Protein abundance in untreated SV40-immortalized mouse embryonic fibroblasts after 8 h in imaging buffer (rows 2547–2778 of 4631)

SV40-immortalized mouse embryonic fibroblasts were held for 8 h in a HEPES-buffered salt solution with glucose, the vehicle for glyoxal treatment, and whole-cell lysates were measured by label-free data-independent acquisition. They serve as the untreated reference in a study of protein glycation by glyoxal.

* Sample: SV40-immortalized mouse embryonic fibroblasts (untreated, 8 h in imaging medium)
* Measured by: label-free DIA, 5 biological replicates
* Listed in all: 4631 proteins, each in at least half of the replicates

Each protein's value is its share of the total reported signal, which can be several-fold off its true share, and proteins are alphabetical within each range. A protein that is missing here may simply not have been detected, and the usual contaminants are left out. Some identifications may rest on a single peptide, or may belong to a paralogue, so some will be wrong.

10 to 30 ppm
gene	protein
Abhd12	Lysophosphatidylserine lipase ABHD12
Acap2	Arf-GAP with coiled-coil, ANK repeat and PH domain-containing protein 2
Acsf2	Medium-chain acyl-CoA ligase ACSF2, mitochondrial
Aebp1	Adipocyte enhancer-binding protein 1
Ahsa2	Activator of 90 kDa heat shock protein ATPase homolog 2
Aldh1b1	Aldehyde dehydrogenase X, mitochondrial
Aldh3a2	Aldehyde dehydrogenase family 3 member A2
Alg2	Alpha-1,3/1,6-mannosyltransferase ALG2
Ap1s1	AP-1 complex subunit sigma-1A
Ap3s1	AP-3 complex subunit sigma-1
Aqp1	Aquaporin-1
Arhgef40	Rho guanine nucleotide exchange factor 40
Arln	Sarcoplasmic/endoplasmic reticulum calcium ATPase regulator ARLN
Armc8	Armadillo repeat-containing protein 8
Aspscr1	Tether containing UBX domain for GLUT4
Atad2	ATPase family AAA domain-containing protein 2
Atpaf1	ATP synthase mitochondrial F1 complex assembly factor 1
Aurka	Aurora kinase A
B2m	Beta-2-microglobulin
Bcl2l13	Bcl-2-like protein 13
Bgn	Biglycan
Bid	BH3-interacting domain death agonist
Blvrb	Flavin reductase (NADPH)
Brd2	Bromodomain-containing protein 2
Bri3bp	BRI3-binding protein
Bub1b	Mitotic checkpoint serine/threonine-protein kinase BUB1 beta
Camk2g	Calcium/calmodulin-dependent protein kinase type II subunit gamma
Carnmt1	Carnosine N-methyltransferase
Ccdc25	Coiled-coil domain-containing protein 25
Cd9	CD9 antigen
Cdc27	Cell division cycle protein 27 homolog
Cdk9	Cyclin-dependent kinase 9
Cenpv	Centromere protein V
Cfap20	Cilia- and flagella-associated protein 20
Chaf1a	Chromatin assembly factor 1 subunit A
Chmp5	Charged multivesicular body protein 5
Cnot3	CCR4-NOT transcription complex subunit 3
Cnot9	CCR4-NOT transcription complex subunit 9
Col6a2	Collagen alpha-2(VI) chain
Commd1	COMM domain-containing protein 1
Commd3	COMM domain-containing protein 3
Commd8	COMM domain-containing protein 8
Copg2	Coatomer subunit gamma-2
Creld2	Protein disulfide isomerase Creld2
Cryz	Quinone oxidoreductase
Ctbp2	C-terminal-binding protein 2
Cttnbp2nl	CTTNBP2 N-terminal-like protein
Cwc27	Spliceosome-associated protein CWC27 homolog
Dag1	Dystroglycan 1
Ddx50	ATP-dependent RNA helicase DDX50
Decr1	2,4-dienoyl-CoA reductase [(3E)-enoyl-CoA-producing], mitochondrial
Derl1	Derlin-1
Dlgap5	Disks large-associated protein 5
Dnajb6	DnaJ homolog subfamily B member 6
Dpf2	Zinc finger protein ubi-d4
Eci2	Enoyl-CoA delta isomerase 2
Ect2	Protein ECT2
Efhd2	EF-hand domain-containing protein D2
Ehbp1l1	EH domain-binding protein 1-like protein 1
Elmo2	Engulfment and cell motility protein 2
Elp2	Elongator complex protein 2
Emg1	Ribosomal RNA small subunit methyltransferase NEP1
Exoc7	Exocyst complex component 7
Exosc7	Exosome complex exonuclease RRP42
Ezh2	Histone-lysine N-methyltransferase EZH2
Fam114a1	Protein Noxp20
Fech	Ferrochelatase, mitochondrial
Fer	Tyrosine-protein kinase Fer
Fhip2a	FHF complex subunit HOOK interacting protein 2A
Fkbp11	Peptidyl-prolyl cis-trans isomerase FKBP11
Fnip2	Folliculin-interacting protein 2
Ftl1	Ferritin light chain 1
Gins3	DNA replication complex GINS protein PSF3
Gmpr2	GMP reductase 2
Gnaq	Guanine nucleotide-binding protein G(q) subunit alpha
Golga3	Golgin subfamily A member 3
Gpx8	Probable glutathione peroxidase 8
Gusb	Beta-glucuronidase
Hdac6	Protein deacetylase HDAC6
Hdhd2	Haloacid dehalogenase-like hydrolase domain-containing protein 2
Heatr5a	HEAT repeat-containing protein 5A
Hip1	Huntingtin-interacting protein 1
Hs2st1	Heparan sulfate 2-O-sulfotransferase 1
Il1rl1	Interleukin-1 receptor-like 1
Ilkap	Integrin-linked kinase-associated serine/threonine phosphatase 2C
Imp4	U3 small nucleolar ribonucleoprotein protein IMP4
Incenp	Inner centromere protein
Ints11	Integrator complex subunit 11
IntS13	Integrator complex subunit 13
Jup	Junction plakoglobin
Kat7	Histone acetyltransferase KAT7
Kctd5	BTB/POZ domain-containing protein KCTD5
Kgd4	Alpha-ketoglutarate dehydrogenase component 4
Kntc1	Kinetochore-associated protein 1
Kti12	Protein KTI12 homolog
Lancl1	Glutathione S-transferase LANCL1
Larp4b	La-related protein 4B
Ldlr	Low-density lipoprotein receptor
Lemd3	Inner nuclear membrane protein Man1
Lig3	DNA ligase 3
Med17	Mediator of RNA polymerase II transcription subunit 17
Med23	Mediator of RNA polymerase II transcription subunit 23
Mettl1	tRNA (guanine-N(7)-)-methyltransferase
Mfsd10	Major facilitator superfamily domain-containing protein 10
Mix23	Protein MIX23
Mmgt1	ER membrane protein complex subunit 5
Mpc2	Mitochondrial pyruvate carrier 2
Mrpl14	Large ribosomal subunit protein uL14m
Mrpl15	Large ribosomal subunit protein uL15m
Mrpl16	Large ribosomal subunit protein uL16m
Mrpl19	Large ribosomal subunit protein bL19m
Mrpl21	Large ribosomal subunit protein bL21m
Mrpl39	Large ribosomal subunit protein mL39
Mrps26	Small ribosomal subunit protein mS26
Mrps28	Small ribosomal subunit protein bS1m
Mtco1	Cytochrome c oxidase subunit 1
Mtmr2	Phosphatidylinositol-3,5-bisphosphate 3-phosphatase MTMR2
Mtnd5	NADH-ubiquinone oxidoreductase chain 5
Mtor	Serine/threonine-protein kinase mTOR
Mvk	Mevalonate kinase
Mycbp	c-Myc-binding protein
Myh11	Myosin-11
Naa16	N-alpha-acetyltransferase 16, NatA auxiliary subunit
Nab2	NGFI-A-binding protein 2
Naf1	H/ACA ribonucleoprotein complex non-core subunit NAF1
Ndufa7	NADH dehydrogenase [ubiquinone] 1 alpha subcomplex subunit 7
Ndufb3	NADH dehydrogenase [ubiquinone] 1 beta subcomplex subunit 3
Nelfe	Negative elongation factor E
Nenf	Neudesin
Nipsnap3b	Protein NipSnap homolog 3B
Nktr	NK-tumor recognition protein
Nmd3	60S ribosomal export protein NMD3
Nol10	Nucleolar protein 10
Nop16	Nucleolar protein 16
Npc1	NPC intracellular cholesterol transporter 1
Nt5c2	Cytosolic purine 5'-nucleotidase
Nudt2	Bis(5'-nucleosyl)-tetraphosphatase [asymmetrical]
Nvl	Nuclear valosin-containing protein-like
Ostc	Oligosaccharyltransferase complex subunit OSTC
Otud4	OTU domain-containing protein 4
Otud6b	Deubiquitinase OTUD6B
Pam16	Mitochondrial import inner membrane translocase subunit TIM16
Patl1	Protein PAT1 homolog 1
Pcyox1l	Prenylcysteine oxidase 1-like
Pik3r4	Phosphoinositide 3-kinase regulatory subunit 4
Pip4p2	Type 2 phosphatidylinositol 4,5-bisphosphate 4-phosphatase
Pir	Pirin
Pkn1	Serine/threonine-protein kinase N1
Pmvk	Phosphomevalonate kinase
Pnkp	Bifunctional polynucleotide phosphatase/kinase
Poglut1	Protein O-glucosyltransferase 1
Postn	Periostin
Ppig	Peptidyl-prolyl cis-trans isomerase G
Ppp3cb	Serine/threonine-protein phosphatase 2B catalytic subunit beta isoform
Ppp3r1	Calcineurin subunit B type 1
Ppp6c	Serine/threonine-protein phosphatase 6 catalytic subunit
Prc1	Protein regulator of cytokinesis 1
Prps2	Ribose-phosphate pyrophosphokinase 2
Prrc1	Protein PRRC1
Psmg1	Proteasome assembly chaperone 1
Ptms	Parathymosin
Pxn	Paxillin
Pycr1	Pyrroline-5-carboxylate reductase 1, mitochondrial
Rab35	Ras-related protein Rab-35
Rbbp9	Serine hydrolase RBBP9
Rbfox2	RNA binding protein fox-1 homolog 2
Rbm27	RNA-binding protein 27
Rgs12	Regulator of G-protein signaling 12
Ripk3	Receptor-interacting serine/threonine-protein kinase 3
Rrp1	Ribosomal RNA processing protein 1 homolog A
Scarb1	Scavenger receptor class B member 1
Scarb2	Lysosome membrane protein 2
Sdf2	Stromal cell-derived factor 2
Sdhd	Succinate dehydrogenase [ubiquinone] cytochrome b small subunit, mitochondrial
Sec24a	Protein transport protein Sec24A
Sel1l	Protein sel-1 homolog 1
Selenot	Thioredoxin reductase-like selenoprotein T
Sfr1	Swi5-dependent recombination DNA repair protein 1 homolog
Shc1	SHC-transforming protein 1
Shoc2	Leucine-rich repeat protein SHOC-2
Ska3	SKA complex subunit 3
Slc1a4	Neutral amino acid transporter A
Slc1a5	Neutral amino acid transporter B(0)
Slc25a10	Mitochondrial dicarboxylate carrier
Slc25a22	Mitochondrial glutamate carrier 1
Slc25a25	Mitochondrial adenyl nucleotide antiporter SLC25A25
Slc27a4	Long-chain fatty acid transport protein 4
Smarcd2	SWI/SNF-related matrix-associated actin-dependent regulator of chromatin subfamily D member 2
Snrpc	U1 small nuclear ribonucleoprotein C
Sptlc2	Serine palmitoyltransferase 2
Src	Proto-oncogene tyrosine-protein kinase Src
Stat6	Signal transducer and transcription activator 6
Sumo2	Small ubiquitin-related modifier 2
Supv3l1	ATP-dependent RNA helicase SUPV3L1, mitochondrial
Suz12	Polycomb protein Suz12
Swi5	DNA repair protein SWI5 homolog
Taf5l	TAF5-like RNA polymerase II p300/CBP-associated factor-associated factor 65 kDa subunit 5L
Taok1	Serine/threonine-protein kinase TAO1
Tbl1x	F-box-like/WD repeat-containing protein TBL1X
Tfam	Transcription factor A, mitochondrial
Thoc6	THO complex subunit 6 homolog
Tma16	Translation machinery-associated protein 16
Tmem165	Putative divalent cation/proton antiporter TMEM165
Tmem97	Sigma intracellular receptor 2
Tmx2	Thioredoxin-related transmembrane protein 2
Tmx4	Thioredoxin-related transmembrane protein 4
Tom1l2	TOM1-like protein 2
Tram1	Translocating chain-associated membrane protein 1
Trmt10c	tRNA methyltransferase 10 homolog C
Trmt1l	tRNA (guanine(27)-N(2))-dimethyltransferase
Trmt6	tRNA (adenine(58)-N(1))-methyltransferase non-catalytic subunit TRM6
Tubgcp2	Gamma-tubulin complex component 2
Uap1	UDP-N-acetylhexosamine pyrophosphorylase
Ube2d1	Ubiquitin-conjugating enzyme E2 D1
Ube2o	(E3-independent) E2 ubiquitin-conjugating enzyme UBE2O
Ube2r2	Ubiquitin-conjugating enzyme E2 R2
Ufl1	E3 UFM1-protein ligase 1
Urb1	Nucleolar pre-ribosomal-associated protein 1
Urod	Uroporphyrinogen decarboxylase
Vmp1	Vacuole membrane protein 1
Vps16	Vacuolar protein sorting-associated protein 16 homolog
Vps28	Vacuolar protein sorting-associated protein 28 homolog
Wdr4	tRNA (guanine-N(7)-)-methyltransferase non-catalytic subunit WDR4
Wdr74	WD repeat-containing protein 74
Wipi2	WD repeat domain phosphoinositide-interacting protein 2
Wtap	Pre-mRNA-splicing regulator WTAP
Wwc2	Protein WWC2
Xrcc5	X-ray repair cross-complementing protein 5
Yif1b	Protein YIF1B
Ylpm1	YLP motif-containing protein 1
Zc3h11a	Zinc finger CCCH domain-containing protein 11A
Zc3h4	Zinc finger CCCH domain-containing protein 4